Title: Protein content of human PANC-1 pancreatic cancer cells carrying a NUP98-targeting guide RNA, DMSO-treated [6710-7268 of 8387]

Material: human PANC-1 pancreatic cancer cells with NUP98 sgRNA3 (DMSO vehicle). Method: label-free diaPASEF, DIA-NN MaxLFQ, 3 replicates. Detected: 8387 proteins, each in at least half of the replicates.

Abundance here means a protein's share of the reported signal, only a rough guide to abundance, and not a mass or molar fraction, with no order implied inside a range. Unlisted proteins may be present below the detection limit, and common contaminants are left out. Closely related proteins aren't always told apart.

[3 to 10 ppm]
ABCA3 (Phospholipid-transporting ATPase ABCA3); ABHD17A (Alpha/beta hydrolase domain-containing protein 17A); ABITRAM (Protein Abitram); ABRAXAS1 (BRCA1-A complex subunit Abraxas 1); ACACB (Acetyl-CoA carboxylase 2); ACOT6 (Acyl-coenzyme A thioesterase 6); ACP7 (Acid phosphatase type 7); ADAT1 (tRNA-specific adenosine deaminase 1); ADNP2 (Activity-dependent neuroprotector homeobox protein 2); AHR (Aryl hydrocarbon receptor); AKIP1 (A-kinase-interacting protein 1); AKTIP (AKT-interacting protein); ALAD (Delta-aminolevulinic acid dehydratase); ALKBH1 (Nucleic acid dioxygenase ALKBH1); ALKBH6 (Probable RNA/DNA demethylase ALKBH6); ALPI (Intestinal-type alkaline phosphatase); AMACR (Alpha-methylacyl-CoA racemase); AMMECR1 (Nuclear protein AMMECR1); AMZ2 (Archaemetzincin-2); ANAPC13 (Anaphase-promoting complex subunit 13); ANGEL1 (Protein angel homolog 1); ANGPTL4 (Angiopoietin-related protein 4); ANKRD10 (Ankyrin repeat domain-containing protein 10); ANKRD49 (Ankyrin repeat domain-containing protein 49).
ANTKMT (Adenine nucleotide translocase lysine N-methyltransferase); ANXA3 (Annexin A3); AP3M2 (AP-3 complex subunit mu-2); AP4M1 (AP-4 complex subunit mu-1); APBA3 (Amyloid-beta A4 precursor protein-binding family A member 3); APOBEC3F (DNA dC->dU-editing enzyme APOBEC-3F); ARF3 (ADP-ribosylation factor 3); ARHGAP21 (Rho GTPase-activating protein 21); ARHGAP27 (Rho GTPase-activating protein 27); ARHGAP32 (Rho GTPase-activating protein 32); ARHGEF39 (Rho guanine nucleotide exchange factor 39); ARL14EP (ARL14 effector protein); ARL5B (ADP-ribosylation factor-like protein 5B); ARMC7 (Armadillo repeat-containing protein 7); ASH1L (Histone-lysine N-methyltransferase ASH1L); ATXN1L (Ataxin-1-like); ATXN7 (Ataxin-7); AUH (Methylglutaconyl-CoA hydratase, mitochondrial); AXIN1 (Axin-1); B3GNT2 (N-acetyllactosaminide beta-1,3-N-acetylglucosaminyltransferase 2); B4GALNT1 (Beta-1,4 N-acetylgalactosaminyltransferase 1); B4GALT4 (Beta-1,4-galactosyltransferase 4); BAZ2B (Bromodomain adjacent to zinc finger domain protein 2B); BBX (HMG box transcription factor BBX).
BCAS3 (BCAS3 microtubule associated cell migration factor); BCL2L2 (Bcl-2-like protein 2); BCOR (BCL-6 corepressor); BDP1 (Transcription factor TFIIIB component B'' homolog); BHLHE41 (Class E basic helix-loop-helix protein 41); BMERB1 (bMERB domain-containing protein 1); BOK (Bcl-2-related ovarian killer protein); BRAF (Serine/threonine-protein kinase B-raf); BRCA1 (Breast cancer type 1 susceptibility protein); BRCA2 (Breast cancer type 2 susceptibility protein); BRIP1 (Fanconi anemia group J protein); BRPF1 (Peregrin); BTBD10 (BTB/POZ domain-containing protein 10); BTBD2 (BTB/POZ domain-containing protein 2); C14orf119 (Uncharacterized protein C14orf119); C15orf61 (Uncharacterized protein C15orf61); C16orf87 (UPF0547 protein C16orf87); CAAP1 (Caspase activity and apoptosis inhibitor 1); CACHD1 (VWFA and cache domain-containing protein 1); CAMKK1 (Calcium/calmodulin-dependent protein kinase kinase 1); CAMKK2 (Calcium/calmodulin-dependent protein kinase kinase 2); CAPN15 (Calpain-15); CBFA2T2 (Protein CBFA2T2); CCDC174 (Coiled-coil domain-containing protein 174).
CCDC186 (Coiled-coil domain-containing protein 186); CCDC77 (Coiled-coil domain-containing protein 77); CCDC82 (Coiled-coil domain-containing protein 82); CCDC9B (Coiled-coil domain-containing protein 9B); CCSER2 (Serine-rich coiled-coil domain-containing protein 2); CDCA7 (Cell division cycle-associated protein 7); CDCA7L (Cell division cycle-associated 7-like protein); CDK17 (Cyclin-dependent kinase 17); CDKN1A (Cyclin-dependent kinase inhibitor 1); CDKN2C (Cyclin-dependent kinase 4 inhibitor C); CDPF1 (Cysteine-rich DPF motif domain-containing protein 1); CDT1 (DNA replication factor Cdt1); CELF2 (CUGBP Elav-like family member 2); CENATAC (Centrosomal AT-AC splicing factor); CENPQ (Centromere protein Q); CENPT (Centromere protein T); CEP170B (Centrosomal protein of 170 kDa protein B); CEP44 (Centrosomal protein of 44 kDa); CEP83 (Centrosomal protein of 83 kDa); CFAP410 (Cilia- and flagella-associated protein 410); CFAP418 (Cilia- and flagella-associated protein 418); CGN (Cingulin); CGREF1 (Cell growth regulator with EF hand domain protein 1); CHCHD7 (Coiled-coil-helix-coiled-coil-helix domain-containing protein 7).
CHSY1 (Chondroitin sulfate synthase 1); CISD3 (CDGSH iron-sulfur domain-containing protein 3, mitochondrial); CIZ1 (Cip1-interacting zinc finger protein); CLASRP (CLK4-associating serine/arginine rich protein); CLIP4 (CAP-Gly domain-containing linker protein 4); CLK1 (Dual specificity protein kinase CLK1); CLK2 (Dual specificity protein kinase CLK2); CMTR2 (Cap-specific mRNA (nucleoside-2'-O-)-methyltransferase 2); CNNM1 (Metal transporter CNNM1); CNOT6L (CCR4-NOT transcription complex subunit 6-like); COA5 (Cytochrome c oxidase assembly factor 5); COLGALT2 (Procollagen galactosyltransferase 2); COQ8A (Atypical kinase COQ8A, mitochondrial); CPQ (Carboxypeptidase Q); CPS1 (Carbamoyl-phosphate synthase [ammonia], mitochondrial); CRTC3 (CREB-regulated transcription coactivator 3); CRY1 (Cryptochrome-1); CRYL1 (Lambda-crystallin homolog); CSF1 (Macrophage colony-stimulating factor 1); CSGALNACT2 (Chondroitin sulfate N-acetylgalactosaminyltransferase 2); CSNK1E (Casein kinase I isoform epsilon); CSNK1G2 (Casein kinase I isoform gamma-2); CTDNEP1 (CTD nuclear envelope phosphatase 1); CTDSP1 (Carboxy-terminal domain RNA polymerase II polypeptide A small phosphatase 1).
CYGB (Cytoglobin); DAZAP2 (DAZ-associated protein 2); DDHD1 (Phospholipase DDHD1); DENND2B (DENN domain-containing protein 2B); DEPDC1B (DEP domain-containing protein 1B); DEPDC7 (DEP domain-containing protein 7); DHRS1 (Dehydrogenase/reductase SDR family member 1); DHRS11 (Dehydrogenase/reductase SDR family member 11); DHX40 (Probable ATP-dependent RNA helicase DHX40); DIP2A (Disco-interacting protein 2 homolog A); DIP2C (Disco-interacting protein 2 homolog C); DIPK2A (Divergent protein kinase domain 2A); DISP2 (Protein dispatched homolog 2); DKK1 (Dickkopf-related protein 1); DKK3 (Dickkopf-related protein 3); DMPK (Myotonin-protein kinase); DNAH7 (Dynein axonemal heavy chain 7); DNLZ (DNL-type zinc finger protein); DNMT3A (DNA (cytosine-5)-methyltransferase 3A); DPF1 (Zinc finger protein neuro-d4); DPH7 (Diphthine methyltransferase); DPY19L3 (Protein C-mannosyl-transferase DPY19L3); DTNB (Dystrobrevin beta); DUS1L (tRNA-dihydrouridine(16/17) synthase [NAD(P)(+)]-like).
DYNC2LI1 (Cytoplasmic dynein 2 light intermediate chain 1); DYNLT2B (Dynein light chain Tctex-type protein 2B); E2F5 (Transcription factor E2F5); EAF1 (ELL-associated factor 1); EBAG9 (Receptor-binding cancer antigen expressed on SiSo cells); ECHDC3 (Enoyl-CoA hydratase domain-containing protein 3, mitochondrial); EEF2KMT (Protein-lysine N-methyltransferase EEF2KMT); EFCAB7 (EF-hand calcium-binding domain-containing protein 7); EFR3A (Protein EFR3 homolog A); EIF2AK3 (Eukaryotic translation initiation factor 2-alpha kinase 3); EIF4EBP2 (Eukaryotic translation initiation factor 4E-binding protein 2); ELF1 (ETS-related transcription factor Elf-1); ELL2 (RNA polymerase II elongation factor ELL2); ENGASE (Cytosolic endo-beta-N-acetylglucosaminidase); ENTPD5 (Nucleoside diphosphate phosphatase ENTPD5); ENTPD6 (Ectonucleoside triphosphate diphosphohydrolase 6); EPHX2 (Bifunctional epoxide hydrolase 2); ERBB2 (Receptor tyrosine-protein kinase erbB-2); ERCC5 (DNA excision repair protein ERCC-5); ETS2 (Protein C-ets-2); EVI5 (Ecotropic viral integration site 5 protein homolog); EXD2 (Exonuclease 3'-5' domain-containing protein 2); EXTL2 (Exostosin-like 2); FAHD2B (Oxaloacetate tautomerase FAHD2B, mitochondrial).
FAM43A (Protein FAM43A); FAM76A (Protein FAM76A); FAM89B (Leucine repeat adapter protein 25); FARP2 (FERM, ARHGEF and pleckstrin domain-containing protein 2); FBLIM1 (Filamin-binding LIM protein 1); FBXL16 (F-box/LRR-repeat protein 16); FBXL19 (F-box/LRR-repeat protein 19); FBXL3 (F-box/LRR-repeat protein 3); FBXL6 (F-box/LRR-repeat protein 6); FBXO10 (F-box only protein 10); FBXO42 (F-box only protein 42); FBXO9 (F-box only protein 9); FER (Tyrosine-protein kinase Fer); FHOD3 (FH1/FH2 domain-containing protein 3); FIG4 (Polyphosphoinositide phosphatase); FRMD6 (FERM domain-containing protein 6); FSD1 (Fibronectin type III and SPRY domain-containing protein 1); FZD6 (Frizzled-6); GALNT11 (Polypeptide N-acetylgalactosaminyltransferase 11); GALNT4 (Polypeptide N-acetylgalactosaminyltransferase 4); GALNT6 (Polypeptide N-acetylgalactosaminyltransferase 6); GAS2L1 (GAS2-like protein 1); GATAD1 (GATA zinc finger domain-containing protein 1); GCNT2 (N-acetyllactosaminide beta-1,6-N-acetylglucosaminyl-transferase).
GDA (Guanine deaminase); GET1 (Guided entry of tail-anchored proteins factor 1); GFOD2 (Glucose-fructose oxidoreductase domain-containing protein 2); GGACT (Gamma-glutamylaminecyclotransferase); GLB1L2 (Beta-galactosidase-1-like protein 2); GMEB2 (Glucocorticoid modulatory element-binding protein 2); GMPR (GMP reductase 1); GNB5 (Guanine nucleotide-binding protein subunit beta-5); GNPTG (N-acetylglucosamine-1-phosphotransferase subunit gamma); GPATCH2 (G patch domain-containing protein 2); GPBP1L1 (Vasculin-like protein 1); GPC1 (Glypican-1); GPN2 (GPN-loop GTPase 2); GPT2 (Alanine aminotransferase 2); GRK6 (G protein-coupled receptor kinase 6); GSTT2 (Glutathione S-transferase theta-2); GTPBP2 (GTP-binding protein 2); GUF1 (Translation factor GUF1, mitochondrial); HAUS4 (HAUS augmin-like complex subunit 4); HCFC2 (Host cell factor 2); HECW2 (E3 ubiquitin-protein ligase HECW2); HELZ (Probable helicase with zinc finger domain); HERPUD2 (Homocysteine-responsive endoplasmic reticulum-resident ubiquitin-like domain member 2 protein); HEXD (Hexosaminidase D).
HMGCR (3-hydroxy-3-methylglutaryl-coenzyme A reductase); HMX3 (Homeobox protein HMX3); HOMER2 (Homer protein homolog 2); HOOK2 (Protein Hook homolog 2); HOXC9 (Homeobox protein Hox-C9); HSPA12A (Heat shock 70 kDa protein 12A); HYAL2 (Hyaluronidase-2); HYCC1 (Hyccin); IDS (Iduronate 2-sulfatase); IFIT3 (Interferon-induced protein with tetratricopeptide repeats 3); IFT52 (Intraflagellar transport protein 52 homolog); IFT57 (Intraflagellar transport protein 57 homolog); IMPA2 (Inositol monophosphatase 2); INPP4B (Inositol polyphosphate 4-phosphatase type II); INTS15 (Integrator complex subunit 15); INTS6L (Integrator complex subunit 6-like); IQSEC1 (IQ motif and SEC7 domain-containing protein 1); ITGB1BP1 (Integrin beta-1-binding protein 1); JADE2 (E3 ubiquitin-protein ligase Jade-2); JADE3 (Protein Jade-3); JRK (Jerky protein homolog); KANSL1 (KAT8 regulatory NSL complex subunit 1); KCTD2 (BTB/POZ domain-containing protein KCTD2); KCTD21 (BTB/POZ domain-containing protein KCTD21).
KCTD3 (BTB/POZ domain-containing protein KCTD3); KDM2B (Lysine-specific demethylase 2B); KIAA0513 (Uncharacterized protein KIAA0513); KIAA1549 (UPF0606 protein KIAA1549); KLF16 (Krueppel-like factor 16); KLHDC3 (Kelch domain-containing protein 3); KLHL13 (Kelch-like protein 13); KLHL18 (Kelch-like protein 18); KLHL21 (Kelch-like protein 21); KLHL22 (Kelch-like protein 22); KMT2C (Histone-lysine N-methyltransferase 2C); KRIT1 (Krev interaction trapped protein 1); KSR1 (Kinase suppressor of Ras 1); L3MBTL2 (Lethal(3)malignant brain tumor-like protein 2); LCOR (Ligand-dependent corepressor); LIN37 (Protein lin-37 homolog); LIN54 (Protein lin-54 homolog); LIPT2 (Octanoyl-[acyl-carrier-protein]:protein N-octanoyltransferase LIPT2, mitochondrial); LMTK2 (Serine/threonine-protein kinase LMTK2); LRR1 (Leucine-rich repeat protein 1); LSAMP (Limbic system-associated membrane protein); LYNX1 (Ly-6/neurotoxin-like protein 1); LYRM4 (LYR motif-containing protein 4); LYSMD3 (LysM and putative peptidoglycan-binding domain-containing protein 3).
LZTR1 (Leucine-zipper-like transcriptional regulator 1); MAFG (Transcription factor MafG); MAGI3 (Membrane-associated guanylate kinase, WW and PDZ domain-containing protein 3); MAN2B2 (Epididymis-specific alpha-mannosidase); MANEA (Glycoprotein endo-alpha-1,2-mannosidase); MAP3K10 (Mitogen-activated protein kinase kinase kinase 10); MAP3K11 (Mitogen-activated protein kinase kinase kinase 11); MAP4K3 (Mitogen-activated protein kinase kinase kinase kinase 3); MAPKAP1 (Target of rapamycin complex 2 subunit MAPKAP1); MARCHF6 (E3 ubiquitin-protein ligase MARCHF6); MBLAC1 (Metallo-beta-lactamase domain-containing protein 1); MCL1 (Induced myeloid leukemia cell differentiation protein Mcl-1); MCM10 (Protein MCM10 homolog); MCRS1 (Microspherule protein 1); MDK (Midkine); MED26 (Mediator of RNA polymerase II transcription subunit 26); MERTK (Tyrosine-protein kinase Mer); METAP1D (Methionine aminopeptidase 1D, mitochondrial); MEX3D (RNA-binding protein MEX3D); MGRN1 (E3 ubiquitin-protein ligase MGRN1); MIEF1 (Mitochondrial dynamics protein MIEF1); MIGA1 (Mitoguardin 1); MINDY1 (Ubiquitin carboxyl-terminal hydrolase MINDY-1); MITD1 (MIT domain-containing protein 1).
MKNK1 (MAP kinase-interacting serine/threonine-protein kinase 1); MLPH (Melanophilin); MLXIP (MLX-interacting protein); MMP2 (72 kDa type IV collagenase); MPC1 (Mitochondrial pyruvate carrier 1); MPPE1 (Metallophosphoesterase 1); MRS2 (Magnesium transporter MRS2 homolog, mitochondrial); MSANTD2 (Myb/SANT-like DNA-binding domain-containing protein 2); MSI1 (RNA-binding protein Musashi homolog 1); MSL3 (MSL complex subunit 3); MST1R (Macrophage-stimulating protein receptor); MT-CO1 (Cytochrome c oxidase subunit 1); MTF2 (Metal-response element-binding transcription factor 2); MUC1 (Mucin-1); MUTYH (Adenine DNA glycosylase); MYORG (Myogenesis-regulating glycosidase); MYSM1 (Deubiquitinase MYSM1); NAAA (N-acylethanolamine-hydrolyzing acid amidase); NADK (NAD kinase); NAPEPLD (N-acyl-phosphatidylethanolamine-hydrolyzing phospholipase D); NBEAL1 (Neurobeachin-like protein 1); NBEAL2 (Neurobeachin-like protein 2); NCOA6 (Nuclear receptor coactivator 6); NDEL1 (Nuclear distribution protein nudE-like 1).
NDST1 (Bifunctional heparan sulfate N-deacetylase/N-sulfotransferase 1); NFKBIL1 (NF-kappa-B inhibitor-like protein 1); NFX1 (Transcriptional repressor NF-X1); NHLRC3 (NHL repeat-containing protein 3); NIBAN1 (Protein Niban 1); NIN (Ninein); NPAT (Protein NPAT); NPTXR (Neuronal pentraxin receptor); NSD1 (Histone-lysine N-methyltransferase, H3 lysine-36 specific); NSD3 (Histone-lysine N-methyltransferase NSD3); NSUN3 (tRNA (cytosine(34)-C(5))-methyltransferase, mitochondrial); NUDT22 (Uridine diphosphate glucose pyrophosphatase NUDT22); NUDT8 (Mitochondrial coenzyme A diphosphatase NUDT8); NUFIP1 (FMR1-interacting protein NUFIP1); OBI1 (ORC ubiquitin ligase 1); ODF2L (Protein BCAP); OLFML2A (Olfactomedin-like protein 2A); ORAI1 (Calcium release-activated calcium channel protein 1); OSCP1 (Protein OSCP1); OSMR (Oncostatin-M-specific receptor subunit beta); PACC1 (Proton-activated chloride channel); PALD1 (Paladin); PAN2 (PAN2-PAN3 deadenylation complex catalytic subunit PAN2); PANK1 (Pantothenate kinase 1).
PAPOLG (Poly(A) polymerase gamma); PARP9 (Protein mono-ADP-ribosyltransferase PARP9); PBX2 (Pre-B-cell leukemia transcription factor 2); PCBP4 (Poly(rC)-binding protein 4); PCDHGC3 (Protocadherin gamma-C3); PCGF1 (Polycomb group RING finger protein 1); PDP2 ([Pyruvate dehydrogenase [acetyl-transferring]]-phosphatase 2, mitochondrial); PDSS1 (All trans-polyprenyl-diphosphate synthase PDSS1); PET117 (Protein PET117 homolog, mitochondrial); PFKFB4 (6-phosphofructo-2-kinase/fructose-2,6-bisphosphatase 4); PGM5 (Phosphoglucomutase-like protein 5); PHACTR2 (Phosphatase and actin regulator 2); PHF19 (PHD finger protein 19); PHF21A (PHD finger protein 21A); PIGN (GPI ethanolamine phosphate transferase 1); PIK3C2B (Phosphatidylinositol 4-phosphate 3-kinase C2 domain-containing subunit beta); PIK3CD (Phosphatidylinositol 4,5-bisphosphate 3-kinase catalytic subunit delta isoform); PISD (Phosphatidylserine decarboxylase proenzyme, mitochondrial); PITPNM1 (Membrane-associated phosphatidylinositol transfer protein 1); PKD2 (Polycystin-2); PLA2G12A (Group XIIA secretory phospholipase A2); PLCD3 (1-phosphatidylinositol 4,5-bisphosphate phosphodiesterase delta-3); PLD2 (Phospholipase D2); PLPP1 (Phospholipid phosphatase 1).
PNPLA8 (Calcium-independent phospholipase A2-gamma); POGLUT2 (Protein O-glucosyltransferase 2); POLB (DNA polymerase beta); POLL (DNA polymerase lambda); POMT1 (Protein O-mannosyl-transferase 1); PRDM10 (PR domain zinc finger protein 10); PRDM16 (Histone-lysine N-methyltransferase PRDM16); PRKD3 (Serine/threonine-protein kinase D3); PSD3 (PH and SEC7 domain-containing protein 3); PTGIS (Prostacyclin synthase); PTPRF (Receptor-type tyrosine-protein phosphatase F); PXMP2 (Peroxisomal membrane protein 2); RAB28 (Ras-related protein Rab-28); RAB3B (Ras-related protein Rab-3B); RABL2B (Rab-like protein 2B); RBCK1 (RanBP-type and C3HC4-type zinc finger-containing protein 1); RBSN (Rabenosyn-5); RCHY1 (RING finger and CHY zinc finger domain-containing protein 1); RCN3 (Reticulocalbin-3); RELB (Transcription factor RelB); RETREG2 (Reticulophagy regulator 2); RFXANK (DNA-binding protein RFXANK); RGN (Regucalcin); RGS17 (Regulator of G-protein signaling 17).
RGS19 (Regulator of G-protein signaling 19); RHBDD1 (Rhomboid-related protein 4); RHBDF2 (Inactive rhomboid protein 2); RHOBTB3 (Rho-related BTB domain-containing protein 3); RIC8B (Chaperone Ric-8B); RILPL1 (RILP-like protein 1); RNF11 (RING finger protein 11); RNF149 (E3 ubiquitin-protein ligase RNF149); RNF167 (E3 ubiquitin-protein ligase RNF167); RNF41 (E3 ubiquitin-protein ligase NRDP1); ROGDI (Protein rogdi homolog); RPL22L1 (Ribosomal protein eL22-like); RPUSD1 (RNA pseudouridylate synthase domain-containing protein 1); RSPRY1 (RING finger and SPRY domain-containing protein 1); RWDD2B (RWD domain-containing protein 2B); RYBP (RING1 and YY1-binding protein); SBF2 (Myotubularin-related protein 13); SBNO2 (Protein strawberry notch homolog 2); SCAP (Sterol regulatory element-binding protein cleavage-activating protein); SCAPER (S phase cyclin A-associated protein in the endoplasmic reticulum); SCD5 (Stearoyl-CoA desaturase 5); SCIN (Scinderin); SELENON (Selenoprotein N); SEMA4C (Semaphorin-4C).
SENP7 (Sentrin-specific protease 7); SENP8 (Sentrin-specific protease 8); SEPSECS (O-phosphoseryl-tRNA(Sec) selenium transferase); SEPTIN12 (Septin-12); SESN2 (Sestrin-2); SETD2 (Histone-lysine N-methyltransferase SETD2); SGMS1 (Phosphatidylcholine:ceramide cholinephosphotransferase 1); SH2B1 (SH2B adapter protein 1); SH3BGRL2 (SH3 domain-binding glutamic acid-rich-like protein 2); SH3BP2 (SH3 domain-binding protein 2); SH3D19 (SH3 domain-containing protein 19); SH3RF3 (E3 ubiquitin-protein ligase SH3RF3); SHQ1 (Protein SHQ1 homolog); SHROOM1 (Protein Shroom1); SIKE1 (Suppressor of IKBKE 1); SIPA1L1 (Signal-induced proliferation-associated 1-like protein 1); SIRT6 (NAD-dependent protein deacylase sirtuin-6); SIX4 (Homeobox protein SIX4); SKA3 (Spindle and kinetochore-associated protein 3); SKI (Ski oncogene); SLC25A18 (Mitochondrial glutamate carrier 2); SLC25A30 (Kidney mitochondrial carrier protein 1); SLC25A51 (Mitochondrial nicotinamide adenine dinucleotide transporter SLC25A51); SLC26A11 (Sodium-independent sulfate anion transporter).
SLC35D2 (Nucleotide sugar transporter SLC35D2); SLC36A1 (Proton-coupled amino acid transporter 1); SLC36A4 (Neutral amino acid uniporter 4); SLC44A2 (Choline transporter-like protein 2); SLC4A8 (Electroneutral sodium bicarbonate exchanger 1); SLC66A3 (Solute carrier family 66 member 3); SLC6A6 (Sodium- and chloride-dependent taurine transporter); SLF1 (SMC5-SMC6 complex localization factor protein 1); SNRNP48 (U11/U12 small nuclear ribonucleoprotein 48 kDa protein); SNX10 (Sorting nexin-10); SORT1 (Sortilin); SP2 (Transcription factor Sp2); SPATA33 (Spermatogenesis-associated protein 33); SPOP (Speckle-type POZ protein); SPRY1 (Protein sprouty homolog 1); SRSF8 (Serine/arginine-rich splicing factor 8); STARD13 (StAR-related lipid transfer protein 13); STARD4 (StAR-related lipid transfer protein 4); STK11 (Serine/threonine-protein kinase STK11); STK17B (Serine/threonine-protein kinase 17B); STRADA (STE20-related kinase adapter protein alpha); STX1A (Syntaxin-1A); SUMF1 (Formylglycine-generating enzyme); SURF6 (Surfeit locus protein 6).
SUV39H1 (Histone-lysine N-methyltransferase SUV39H1); TAF1B (TATA box-binding protein-associated factor RNA polymerase I subunit B); TAF3 (Transcription initiation factor TFIID subunit 3); TANGO2 (Transport and Golgi organization protein 2 homolog); TBC1D20 (TBC1 domain family member 20); TBC1D22B (TBC1 domain family member 22B); TBC1D31 (TBC1 domain family member 31); TBC1D7 (TBC1 domain family member 7); TBCK (TBC domain-containing protein kinase-like protein); TBL1X (F-box-like/WD repeat-containing protein TBL1X); TCEA3 (Transcription elongation factor A protein 3); TCF7L2 (Transcription factor 7-like 2); TDRD3 (Tudor domain-containing protein 3); TEP1 (Telomerase protein component 1); TGIF1 (Homeobox protein TGIF1); TINF2 (TERF1-interacting nuclear factor 2); TMCC1 (Transmembrane and coiled-coil domains protein 1); TMEM102 (Transmembrane protein 102); TMEM128 (Transmembrane protein 128); TMEM132A (Transmembrane protein 132A); TMEM135 (Transmembrane protein 135); TMEM231 (Transmembrane protein 231); TMEM50A (Transmembrane protein 50A); TMEM51 (Transmembrane protein 51).
TMEM63A (Mechanosensitive cation channel TMEM63A); TOP3B (DNA topoisomerase 3-beta-1); TOPORS (E3 ubiquitin-protein ligase Topors); TOX2 (TOX high mobility group box family member 2); TRAK1 (Trafficking kinesin-binding protein 1); TRAPPC14 (Trafficking protein particle complex subunit 14); TRAPPC6A (Trafficking protein particle complex subunit 6A); TRIM6 (Tripartite motif-containing protein 6); TRMT10A (tRNA methyltransferase 10 homolog A); TRMT12 (tRNA wybutosine-synthesizing protein 2 homolog); TRMT13 (tRNA:m(4)X modification enzyme TRM13 homolog); TROAP (Tastin); TRPC4AP (Short transient receptor potential channel 4-associated protein); TSKU (Tsukushi); TSPYL2 (Testis-specific Y-encoded-like protein 2); TTC14 (Tetratricopeptide repeat protein 14); TTC31 (Tetratricopeptide repeat protein 31); TTC33 (Tetratricopeptide repeat protein 33); TTF1 (Transcription termination factor 1); TUFT1 (Tuftelin); TULP4 (Tubby-related protein 4); TYK2 (Non-receptor tyrosine-protein kinase TYK2); UBE3B (Ubiquitin-protein ligase E3B); UBTD2 (Ubiquitin domain-containing protein 2).
UCK1 (Uridine-cytidine kinase 1); UGT8 (2-hydroxyacylsphingosine 1-beta-galactosyltransferase); UPRT (Uracil phosphoribosyltransferase homolog); USP1 (Ubiquitin carboxyl-terminal hydrolase 1); USP42 (Ubiquitin carboxyl-terminal hydrolase 42); USP54 (Ubiquitin carboxyl-terminal hydrolase 54); VAMP4 (Vesicle-associated membrane protein 4); VEZF1 (Vascular endothelial zinc finger 1); VGLL4 (Transcription cofactor vestigial-like protein 4); VOPP1 (WW domain binding protein VOPP1); VPS13B (Intermembrane lipid transfer protein VPS13B); WDR45 (WD repeat domain phosphoinositide-interacting protein 4); WDR53 (WD repeat-containing protein 53); WDR54 (WD repeat-containing protein 54); WDR83 (WD repeat domain-containing protein 83); WDSUB1 (WD repeat, SAM and U-box domain-containing protein 1); WEE1 (Wee1-like protein kinase); WLS (Protein wntless homolog); WWC3 (Protein WWC3); YY1AP1 (YY1-associated protein 1); ZBED5 (Zinc finger BED domain-containing protein 5); ZBED6 (Zinc finger BED domain-containing protein 6); ZBTB2 (Zinc finger and BTB domain-containing protein 2); ZBTB24 (Zinc finger and BTB domain-containing protein 24).
ZBTB40 (Zinc finger and BTB domain-containing protein 40); ZC3H12A (Endoribonuclease ZC3H12A); ZC4H2 (Zinc finger C4H2 domain-containing protein); ZCCHC4 (rRNA N(6)-adenosine-methyltransferase ZCCHC4); ZCCHC9 (Zinc finger CCHC domain-containing protein 9); ZFYVE9 (Zinc finger FYVE domain-containing protein 9); ZHX1 (Zinc fingers and homeoboxes protein 1); ZKSCAN8 (Zinc finger protein with KRAB and SCAN domains 8); ZMAT5 (Zinc finger matrin-type protein 5); ZMIZ1 (Zinc finger MIZ domain-containing protein 1); ZNF131 (Zinc finger protein 131); ZNF22 (Zinc finger protein 22); ZNF239 (Zinc finger protein 239); ZNF264 (Zinc finger protein 264); ZNF277 (Zinc finger protein 277); ZNF280D (Zinc finger protein 280D); ZNF331 (Zinc finger protein 331); ZNF460 (Zinc finger protein 460); ZNF462 (Zinc finger protein 462); ZNF511 (Zinc finger protein 511); ZNF512B (Zinc finger protein 512B); ZNF516 (Zinc finger protein 516); ZNF558 (Zinc finger protein 558); ZNF580 (Zinc finger protein 580).
ZNF581 (Zinc finger protein 581); ZNF639 (Zinc finger protein 639); ZNF646 (Zinc finger protein 646); ZNF668 (Zinc finger protein 668); ZNF845 (Zinc finger protein 845); ZSCAN26 (Zinc finger and SCAN domain-containing protein 26); ZZZ3 (ZZ-type zinc finger-containing protein 3).